DG 17:2_18:0

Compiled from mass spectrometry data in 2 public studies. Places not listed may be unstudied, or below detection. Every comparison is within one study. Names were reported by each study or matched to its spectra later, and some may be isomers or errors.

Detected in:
17CM98 cells (Canis lupus familiaris): 1 study
Abram cells (Canis lupus familiaris): 1 study
Angus cells (Canis lupus familiaris): 1 study
Bliley cells (Canis lupus familiaris): 1 study
C2 cells (Canis lupus familiaris): 1 study
CML10C2 cells (Canis lupus familiaris): 1 study
CML6M cells (Canis lupus familiaris): 1 study
CMT12 cells (Canis lupus familiaris): 1 study
CMT27 cells (Canis lupus familiaris): 1 study
CTAC cells (Canis lupus familiaris): 1 study
Cindy-HSA cells (Canis lupus familiaris): 1 study
D17 cells (Canis lupus familiaris): 1 study
DH82 cells (Canis lupus familiaris): 1 study
Den-HSA cells (Canis lupus familiaris): 1 study
Gracie cells (Canis lupus familiaris): 1 study
HMPOS cells (Canis lupus familiaris): 1 study
Jones cells (Canis lupus familiaris): 1 study
Kinsey cells (Canis lupus familiaris): 1 study
McKinley cells (Canis lupus familiaris): 1 study
Moresco cells (Canis lupus familiaris): 1 study
Nike cells (Canis lupus familiaris): 1 study
OS24 cells (Canis lupus familiaris): 1 study
OSA8 cells (Canis lupus familiaris): 1 study
PARKS cells (Canis lupus familiaris): 1 study
SB cells (Canis lupus familiaris): 1 study
STSA-1 cells (Canis lupus familiaris): 1 study
Tyler1 cells (Canis lupus familiaris): 1 study
Tyler2 cells (Canis lupus familiaris): 1 study
Yamane cells (Canis lupus familiaris): 1 study
bone marrow (Mus musculus): 1 study